BT_0535 (Iron-containing alcohol dehydrogenase), Bacteroides thetaiotaomicron [Q8AAD0]

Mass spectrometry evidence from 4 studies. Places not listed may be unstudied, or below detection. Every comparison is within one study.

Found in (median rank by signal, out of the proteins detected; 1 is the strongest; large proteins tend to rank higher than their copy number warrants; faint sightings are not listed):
cultured cells (Bacteroides thetaiotaomicron with Agathobacter rectalis) — #270 of 2000 (1 study)
cultured cells — #410 of 1900 (4 studies, 260 to 600)

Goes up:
BT1221 (G6PDH) deletion vs wild type [whole cells of Bacteroides thetaiotaomicron VPI-5482]: 2.5× (n=6)
rokA (glucokinase) deletion vs wild type [whole cells of Bacteroides thetaiotaomicron VPI-5482]: 1.9× (n=5)